## Chlorocebus sabaeus CDK16 – Cyclin dependent kinase 16

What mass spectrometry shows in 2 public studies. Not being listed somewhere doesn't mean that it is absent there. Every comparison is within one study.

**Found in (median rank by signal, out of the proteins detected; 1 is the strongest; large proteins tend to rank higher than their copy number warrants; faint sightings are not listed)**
* Vero E6 cells (Chlorocebus sabaeus with Severe acute respiratory syndrome coronavirus 2)	rank 3500 of 6100 (1 study)
* Vero E6 cells	rank 3600 of 6100 (1 study)
* COS-7 cells	rank 4600 of 7900 (1 study)